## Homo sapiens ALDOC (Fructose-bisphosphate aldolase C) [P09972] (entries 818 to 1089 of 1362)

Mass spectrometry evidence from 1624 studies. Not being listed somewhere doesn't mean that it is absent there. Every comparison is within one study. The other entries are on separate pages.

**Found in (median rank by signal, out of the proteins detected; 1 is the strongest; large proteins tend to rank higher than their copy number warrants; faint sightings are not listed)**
Hep3B2.1-7 cells | no. 2600 of 6600 (1 study)
fibroblasts (Homo sapiens with Murine respirovirus) | no. 2700 of 7300 (1 study)
P12-ICHIKAWA cells | no. 1800 of 3300 (1 study)
osteosarcoma cells | no. 2700 of 7100 (1 study)
head and neck squamous cell carcinoma tumor | no. 3100 of 9200 (1 study)
occipital artery | no. 2100 of 4200 (1 study)
dental plaque (microbial community with Homo sapiens) | no. 1600 of 2500 (1 study)
trophoblast stem cells | no. 2400 of 5200 (2 studies, 700 to 4000)
MDA-MB-231-LM2 cells | no. 2500 of 5600 (1 study)
BLM cells | no. 2900 of 7700 (1 study)
QBI-293 cells | no. 2800 of 7000 (1 study)
HMC3 cells | no. 3100 of 8100 (2 studies, 2300 to 3900)
CCRF-CEM cells | no. 2100 of 3600 (1 study)
UM-UC-3 cells | no. 2200 of 4100 (2 studies, 1300 to 3200)
HD-MB03 cells | no. 2300 of 4300 (2 studies, 2000 to 2600)
ERα-CALUX cells | no. 2400 of 4700 (1 study)
brain endothelial cells | no. 3300 of 8500 (1 study)
iPSC-derived podocytes | no. 2100 of 3400 (1 study)
kidney endothelial cells | no. 3300 of 8500 (1 study)
astrocytes (Homo sapiens with Severe acute respiratory syndrome coronavirus 2) | no. 2700 of 5600 (1 study)
LOUCY cells | no. 2200 of 3600 (1 study)
neural stem cells | no. 3300 of 8400 (2 studies, 2700 to 4000)
internal thoracic artery endothelial cells | no. 2000 of 3000 (1 study)
astrocytes (Homo sapiens with Human immunodeficiency virus 1 with Severe acute respiratory syndrome coronavirus 2) | no. 2800 of 5600 (1 study)
cardiac endothelial cells | no. 3400 of 8400 (1 study)
cultured adipocytes | no. 2900 of 6000 (1 study)
aortic smooth muscle cells | no. 2700 of 5300 (1 study)
SU.86.86 cells | no. 3300 of 7900 (1 study)
renal proximal tubular epithelial cells | no. 3300 of 7500 (1 study)
ACHN cells | no. 2300 of 3400 (1 study)
lung endothelial cells | no. 3600 of 8500 (1 study)
OV231 cells | no. 3300 of 7200 (1 study)
KARPAS-45 cells | no. 2300 of 3400 (1 study)
PEER cells | no. 2300 of 3400 (1 study)
stem cell-derived islets | no. 2700 of 4700 (1 study)
giant cell tumor of bone cells | no. 3400 of 7000 (1 study)
renal proximal tubular epithelial cells (Homo sapiens with BK polyomavirus) | no. 3600 of 7500 (1 study)
RH36 cells | no. 2700 of 4300 (1 study)
HEK293A cells | no. 2800 of 4400 (1 study)
vertebra bone marrow | no. 3100 of 5400 (1 study)
osteoblasts | no. 3600 of 7100 (1 study)
SiHa cells (Homo sapiens with Human papillomavirus type 16) | no. 2700 of 3900 (1 study)
COR-L24 cells | no. 4100 of 8500 (1 study)
A549 cells (Homo sapiens with Human adenovirus C serotype 5) | no. 3400 of 5600 (1 study)
K029A cells | no. 4000 of 6600 (1 study)
N/TERT-1 keratinocytes | no. 4400 of 6900 (1 study)
WM239A cells | no. 4600 of 7200 (1 study)
LM2 cells | no. 4800 of 7400 (1 study)
MEL202 R625G-DEG cells | no. 5300 of 7900 (1 study)
NCI-H660 cells | no. 6000 of 9500 (1 study)

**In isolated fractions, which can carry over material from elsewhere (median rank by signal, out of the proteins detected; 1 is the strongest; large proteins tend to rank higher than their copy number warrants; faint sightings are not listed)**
retina, lysis buffer extract | no. 9 of 4400 (1 study)
retina, RIPA buffer extract | no. 14 of 4600 (1 study)
brain, total lysate | no. 10 of 1100 (1 study)
hippocampus, lysis buffer extract | no. 27 of 4300 (1 study)
angular gyrus, sarkosyl-insoluble fraction | no. 43 of 7500 (1 study)
Brodmann area 39 cortex, sarkosyl-insoluble fraction | no. 18 of 1200 (1 study)
hippocampus, RIPA buffer extract | no. 38 of 4200 (1 study)
white matter, extracellular vesicles | no. 43 of 3500 (1 study)
brain, extracellular vesicles | no. 38 of 2400 (2 studies, 33 to 43)
frontal cortex, high-speed pellet | no. 26 of 1100 (1 study)
spinal cord, synaptoneurosomes | no. 62 of 5500 (1 study)
middle frontal gyrus, membranes | no. 38 of 1700 (1 study)
retina, extracellular vesicles | no. 35 of 1300 (1 study)
brain, sarkosyl-insoluble fraction | no. 53 of 2500 (1 study)
substantia nigra pars compacta, neuromelanin granules | no. 38 of 1200 (1 study)
frontal cortex, aggregate-depleted supernatant | no. 44 of 1500 (1 study)
THP-1 cells, culture medium | no. 50 of 2000 (1 study)
red blood cells, membrane vesicles | no. 23 of 410 (1 study)
substantia nigra, neuromelanin granules | no. 50 of 1800 (1 study)
prefrontal cortex, large extracellular vesicles | no. 43 of 1100 (1 study)
brain, extracellular matrix | no. 50 of 1200 (1 study)
glioblastoma cells, culture medium | no. 74 of 2300 (1 study)
N/TERT keratinocytes, culture medium | no. 44 of 740 (1 study)
BJ fibroblasts, protein aggregates | no. 69 of 1500 (1 study)
angular gyrus, Sarkosyl-soluble fraction | no. 120 of 4000 (1 study)
spinal cord, insoluble fraction | no. 49 of 690 (1 study)
MHCC97L cells, culture medium | no. 62 of 1100 (1 study)
MCF-7 cells, culture medium | no. 46 of 580 (1 study)
frontal cortex, sarkosyl-insoluble fraction | no. 90 of 2100 (1 study)
red blood cells, membranes | no. 54 of 770 (2 studies, 22 to 87)
MCF7 cells, cytosol | no. 62 of 810 (1 study)
THP-1 macrophages, culture medium | no. 78 of 1200 (1 study)
HPDE cells, culture medium | no. 100 of 2000 (1 study)
bronchial epithelial cells, mucus | no. 150 of 4000 (1 study)
nasal epithelial cells, mucus | no. 170 of 4000 (1 study)
cerebral cortex, synaptosomes | no. 80 of 840 (1 study)
A431 cells, culture medium | no. 93 of 1100 (1 study)
HL-60 cells, SMA-resistant membranes | no. 100 of 1400 (1 study)
cerebral cortex, synaptoneurosomes | no. 210 of 5400 (1 study)
caudate nucleus, extracellular vesicles | no. 83 of 840 (1 study)
prefrontal cortex, extracellular vesicles | no. 84 of 820 (1 study)
HEK293T cells, microsomes | no. 240 of 6400 (1 study)
prefrontal cortex, small extracellular vesicles | no. 67 of 510 (1 study)
JEG-3 cells, extracellular vesicles (Homo sapiens with Zika virus) | no. 120 of 1600 (1 study)
kidney organoids, cellular fraction | no. 190 of 4100 (1 study)
DiFi cells, supermeres | no. 110 of 1100 (2 studies, 37 to 180)
liver, RIPA-soluble fraction | no. 160 of 2200 (1 study)
cingulate gyrus, sarkosyl-insoluble fraction | no. 110 of 1100 (1 study)
induced pluripotent stem cells, culture medium | no. 140 of 1600 (1 study)
MIA PaCa-2 cells, soluble fraction | no. 160 of 2000 (1 study)
pancreatic ductal adenocarcinoma cells, secretome | no. 200 of 3100 (1 study)
HT-29 cells, culture medium | no. 170 of 2200 (1 study)
COLO 205 cells, culture medium | no. 180 of 2200 (1 study)
PC-3 cells, extracellular vesicles | no. 240 of 3600 (1 study)
HUVEC, culture medium | no. 220 of 3100 (1 study)
hippocampus, extracellular vesicles | no. 120 of 870 (1 study)
amniotic epithelial cells, culture medium | no. 120 of 890 (1 study)
trophectoderm stem cells, extracellular vesicles | no. 200 of 2300 (1 study)
3D bone model, culture medium | no. 200 of 2300 (1 study)
JEG-3 cells, extracellular vesicles | no. 170 of 1600 (1 study)
HCC4018 cells, culture medium | no. 160 of 1500 (1 study)
PLB-985 cells, extracellular vesicles | no. 170 of 1500 (1 study)
HepG2 cells, culture medium | no. 150 of 1100 (1 study)
MDA-MB-231 cells, cytosol | no. 290 of 4200 (1 study)
LNCaP cells, extracellular vesicles | no. 280 of 3800 (1 study)
lung cancer cell lines, culture medium | no. 290 of 4100 (1 study)
BEAS-2B cells, cytoplasm | no. 280 of 3800 (1 study)
brain white matter, myelin | no. 320 of 4600 (1 study)
seminal plasma, extracellular vesicles | no. 230 of 2200 (1 study)
neutrophils, cytosol | no. 150 of 980 (2 studies, 120 to 180)
HNSCC cell lines, culture medium | no. 260 of 3000 (1 study)
HCT116 cells, cytoplasm | no. 260 of 3000 (2 studies, 250 to 270)
cerebral cortex, insoluble fraction | no. 170 of 1200 (1 study)
substantia nigra, synaptosomes | no. 160 of 1100 (1 study)
amniotic mesenchymal stem cells, culture medium | no. 160 of 970 (1 study)
LoVo cells, culture medium | no. 230 of 2100 (1 study)
PLB-985 cells, extracellular vesicles (Homo sapiens with Aspergillus fumigatus) | no. 200 of 1500 (1 study)
WI-26 fibroblasts, culture medium | no. 220 of 2000 (1 study)
lens, urea-insoluble fraction | no. 110 of 400 (1 study)
pancreatic cancer cells, culture medium | no. 190 of 1300 (1 study)
HCT116 cells, culture medium | no. 260 of 2400 (2 studies, 160 to 370)
MCF10A cells, extracellular vesicles | no. 250 of 2100 (1 study)
Jurkat cells, extracellular vesicles | no. 310 of 3100 (2 studies, 300 to 320)
fibroblasts, culture medium | no. 110 of 400 (1 study)
cerebrospinal fluid, depleted of abundant proteins | no. 220 of 1400 (2 studies, 120 to 320)
KG-1a cells, SMA-resistant membranes | no. 300 of 2700 (1 study)
pancreatic cancer stem cells, culture medium | no. 220 of 1400 (1 study)
1411H cells, culture medium | no. 180 of 990 (1 study)
A549 cells, culture medium | no. 320 of 2900 (2 studies, 310 to 330)
retinal pigment epithelium, mitochondria-enriched fraction | no. 390 of 4100 (1 study)
urine, extracellular vesicles | no. 280 of 2200 (4 studies, 160 to 310)
ASC52telo cells, extracellular vesicles | no. 370 of 3700 (1 study)
MCF-7 cells, extracellular vesicles | no. 300 of 2300 (2 studies, 200 to 410)
fetal cortex cerebroids, cellular CHAPS-soluble fraction | no. 330 of 2700 (1 study)
myotubes, culture medium | no. 320 of 2500 (1 study)
HBEC34-KT cells, culture medium | no. 240 of 1400 (1 study)
C91/PL cells, virions (Homo sapiens with Human T-lymphotropic virus 1) | no. 300 of 2100 (1 study)
Jurkat cells, SMA-resistant membranes | no. 250 of 1500 (1 study)
HaCaT cells, culture medium | no. 230 of 1200 (2 studies, 100 to 350)
iPSC-derived motor neurons, synaptosomes | no. 380 of 3300 (1 study)
HPDE H6c7 cells, culture medium | no. 150 of 510 (1 study)
AC16 cells, extracellular vesicles | no. 300 of 2000 (1 study)
MDA-MB-231 cells, extracellular vesicles | no. 270 of 1600 (4 studies, 180 to 350)
Caco-2 cells, culture medium | no. 320 of 2100 (2 studies, 290 to 350)
T cells, extracellular vesicles | no. 170 of 560 (1 study)
HEK293T cells, lysosomes | no. 370 of 2700 (1 study)
keratinocytes, culture medium | no. 290 of 1600 (1 study)
NBL-S cells, plasma membrane | no. 500 of 4800 (1 study)
MOLM-14 cells, extracellular vesicles | no. 380 of 2800 (1 study)
gastric mucus, mucus | no. 220 of 970 (1 study)
pancreatic cancer cell lines, culture medium | no. 470 of 4100 (1 study)
pancreatic stellate cells, culture medium | no. 340 of 2100 (1 study)
MDA-MB-231 cells, culture medium | no. 390 of 2700 (3 studies, 210 to 840)
cancer-associated fibroblasts, culture medium | no. 490 of 4100 (1 study)
cerebrospinal fluid, bead-enriched fraction | no. 300 of 1500 (1 study)
Man-13 embryonic stem cells, culture medium | no. 380 of 2300 (1 study)
PANC-1 cells, culture medium | no. 370 of 2200 (2 studies, 360 to 390)
16HBE14o- cells, extracellular vesicles | no. 240 of 830 (1 study)
MCF7 cells, nucleus | no. 260 of 980 (1 study)
glioma cells, extracellular vesicles | no. 260 of 980 (1 study)
COLO 205 cells, extracellular vesicles | no. 380 of 2100 (1 study)
aorta, anion exchange late peak | no. 290 of 1200 (1 study)
SUIT-2 cells, culture medium | no. 360 of 1900 (1 study)
HAP1 cells, mitochondria | no. 440 of 2700 (1 study)
aorta, whole extract | no. 300 of 1200 (1 study)
IMR-5 cells, plasma membrane | no. 570 of 4500 (1 study)
KU812 cells, RNA-binding proteome | no. 320 of 1400 (1 study)
dental pulp stem cells, culture medium | no. 410 of 2300 (1 study)
SH-SY5Y cells, extracellular neuromelanin-like granules | no. 370 of 1900 (1 study)
apoptotic bodies, extracellular vesicles | no. 410 of 2200 (1 study)
HCT116 cells, membranes | no. 540 of 3800 (1 study)
HEK293 cells, soluble fraction | no. 570 of 4300 (1 study)
cerebrospinal fluid, extracellular vesicles | no. 310 of 1300 (1 study)
HD-MB03 cells, nucleus | no. 410 of 2200 (1 study)
brain microvascular endothelial cells, extracellular vesicles | no. 420 of 2200 (2 studies, 200 to 630)
aorta, heparin cation exchange peak | no. 380 of 1900 (1 study)
LS1034 cells, culture medium | no. 670 of 5700 (1 study)
cerebral cortex, microvessels | no. 700 of 6100 (1 study)
MDS-L cells, nucleus | no. 440 of 2400 (1 study)
adipocytes, culture medium | no. 360 of 1600 (1 study)
SW480 cells, extracellular vesicles | no. 370 of 1600 (2 studies, 220 to 510)
prostate cancer cells, culture medium | no. 550 of 3600 (2 studies, 25 to 1100)
blood plasma, extracellular vesicles | no. 350 of 1500 (3 studies, 190 to 480)
Caco-2 cells, extracellular vesicles | no. 380 of 1700 (1 study)
Huh7 cells, cytoplasm | no. 700 of 5700 (1 study)
K562 cells, NP-40-soluble fraction | no. 680 of 5400 (1 study)
SK-N-BE(2)-C cells, plasma membrane | no. 660 of 4900 (1 study)
HT-29 cells, extracellular vesicles | no. 460 of 2300 (1 study)
lung, insoluble fraction | no. 360 of 1400 (1 study)
colorectal cancer cell lines, culture medium | no. 620 of 4100 (1 study)
virions (Zaire ebolavirus with Homo sapiens) | no. 570 of 3300 (1 study)
BLaER1 cells, chromatin | no. 680 of 4800 (1 study)
foreskin fibroblasts, cytoplasm | no. 760 of 5900 (1 study)
stem cells from human exfoliated deciduous teeth, culture medium | no. 460 of 2100 (1 study)
HCT116 cells, extracellular vesicles | no. 430 of 1800 (1 study)
HEK293F cells, cytosol | no. 550 of 2900 (1 study)
SW480 cells, culture medium | no. 620 of 3700 (2 studies, 360 to 880)
mesenchymal stromal cells, extracellular vesicles | no. 490 of 2200 (1 study)
AsPC-1 cells, culture medium | no. 390 of 1300 (1 study)
LAPC-4 cells, extracellular vesicles | no. 800 of 5600 (1 study)
ascites, extracellular vesicles | no. 600 of 2900 (1 study)
breast cancer cell lines, culture medium | no. 430 of 1500 (1 study)
NCCIT cells, membranes | no. 650 of 3400 (1 study)
RKO cells, culture medium | no. 540 of 2200 (1 study)
MIA PaCa-2 cells, culture medium | no. 600 of 2600 (1 study)
HEK293 cells, polysome fractions 9-10 | no. 640 of 2900 (1 study)
adipose-derived mesenchymal stromal cells, culture medium | no. 720 of 3700 (2 studies, 240 to 1200)
MDA-MB-468 cells, culture medium | no. 590 of 2400 (1 study)
fetal cortex cerebroids, soluble ECM fraction | no. 650 of 2800 (1 study)
virions (Human betaherpesvirus 5 with Homo sapiens) | no. 660 of 2800 (1 study)
SU-DHL-5 cells, chromatin | no. 730 of 3400 (1 study)
SH-SY5Y cells, plasma membrane | no. 860 of 4600 (1 study)
pancreatic cancer cell lines, cell surface | no. 780 of 3600 (1 study)
HEK293T cells, mitochondria | no. 690 of 2800 (1 study)
BxPC-3 cells, culture medium | no. 690 of 2600 (1 study)
IMR-90 cells, soluble fraction | no. 1200 of 7100 (1 study)
SH-SY5Y cells, mitochondria | no. 750 of 3000 (1 study)
engineered vascular tissue, soluble extract | no. 1300 of 8100 (1 study)
ARPE-19 cells, early endosomes | no. 730 of 2600 (1 study)
NLF cells, plasma membrane | no. 1000 of 4300 (1 study)
neuroblastoma xenograft, plasma membrane | no. 990 of 4300 (1 study)
naive pluripotent stem cells, chromatin | no. 1100 of 5600 (1 study)
HEK293F cells, cytoplasm | no. 1200 of 5700 (1 study)
iPSC-derived astrocytes, culture medium | no. 930 of 3100 (1 study)
colorectal cancer organoids, culture medium | no. 1000 of 3700 (1 study)
fibroblasts, organelles | no. 1400 of 6700 (1 study)
fibroblasts, organelles (Homo sapiens with Murine respirovirus) | no. 1400 of 6700 (1 study)
HEK293 cells, nucleoplasm | no. 1100 of 4000 (1 study)
iPSC-derived astrocytes, extracellular vesicles | no. 1100 of 3600 (1 study)
HCT116 cells, nucleus | no. 1300 of 4700 (1 study)
fibroblasts, cytosol (Homo sapiens with Murine respirovirus) | no. 1500 of 5900 (1 study)
NB-EBC1 cells, plasma membrane | no. 1400 of 5000 (1 study)
iPSC-derived cardiac fibroblast matrix, decellularized extracellular matrix | no. 1600 of 5700 (1 study)
fibroblasts, cytosol | no. 1600 of 6100 (1 study)
NGP cells, plasma membrane | no. 1600 of 5500 (1 study)
A549 cells, late endosomes (Homo sapiens with Influenza A virus) | no. 2200 of 7200 (1 study)

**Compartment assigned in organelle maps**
cytosol | U2OS cells, HEK293 cells, SGBS adipocytes, SGBS preadipocytes, THP-1 cells, iNeurons, HaCaT cells

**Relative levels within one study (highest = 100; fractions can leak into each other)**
haematopoietic and lymphoid cancer cell lines 100, biliary tract cancer cell lines 50, stomach cancer cell lines 43, prostate cancer cell lines 43, down to pleura cancer cell lines 11
HCC1569 cells 100, LCC2 cells 73, SK-BR-3 cells 71, MCF7 cells 54, down to HCC1187 cells 31
T47D cells 100, MCF7 cells 72, HCC1143 cells 65, HCC1419 cells 52, down to BT-20 cells 36
HCC2157 cells 100, HCC1599 cells 38, SUM185PE cells 35, HCC1937 cells 31, down to MDA-MB-468 cells 19
hepatocytes 100, hepatic stellate cells 19, liver sinusoidal endothelial cells 14, Kupffer cells 9
induced pluripotent stem cells 100, embryoid bodies 51, foreskin fibroblasts 39
induced pluripotent stem cells 100, HT-29 cells 28, RKO cells 22
Caki-2 cells 100, A-498 cells 28, ACHN cells 11, Caki-1 cells 5, down to ECRF24 cells 5
MOLM-13 cells 100, MV4-11 cells 75, HEL92.1.7 cells 64, SET-2 cells 56, down to ME-1 cells 11
A375 cells 100, SK-MEL-3 cells 87, RPMI-7951 cells 75, SH-4 cells 70, down to G-361 cells 33
SEM cells 100, COG-LL-356h cells 100, CCRF-HSB-2 cells 98, CCRF-SB cells 90, down to HPB-ALL cells 25
TT cells 100, KYSE-270 cells 40, COR-L24 cells 16, SU.86.86 cells 12
spinal cord 100, cerebellar white matter 23, subplate 19, cerebellar cortex 10, down to cerebral cortex 3
HFE cells 100, NUGC cells 31
induced pluripotent stem cells 100, iPSC-derived endothelial cells 38, HUVEC 6
fractions of trophectoderm stem cells: whole 100, extracellular vesicles 86, nanovesicles 3
Jurkat cells 100, SK-N-AS cells 40, CAL-33 cells 36, HEK293T cells 21
adipocytes 100, white adipose tissue 69, stromal vascular fraction 6
HCT116 cells 100, HEK293T cells 44, U2OS cells 37, RPE1 cells 26
SNU-387 cells 100, SNU-182 cells 63, HLF cells 48, HuH-1 cells 45, down to HuH-6 cells 23
K562 cells 100, NCI-H2030 cells 98, A431 cells 94, NCI-H1975 cells 76, down to LPS141 cells 21
U266 cells extracellular vesicles 100, MM.1S cells extracellular vesicles 39, H929 cells extracellular vesicles 6
lung cancer cell lines culture medium 100, pancreatic cancer cell lines culture medium 72, cancer-associated fibroblasts culture medium 66, colorectal cancer cell lines culture medium 52
SW1990 cells 100, PANC-1 cells 72, MIA PaCa-2 cells 57, AsPC-1 cells 57, down to HPAC cells 52
SNU-387 cells 100, PH5CH-LTm cells 71, PH5CM-LTb1 cells 68, SNU-182 cells 64, down to Huh-6 cells 24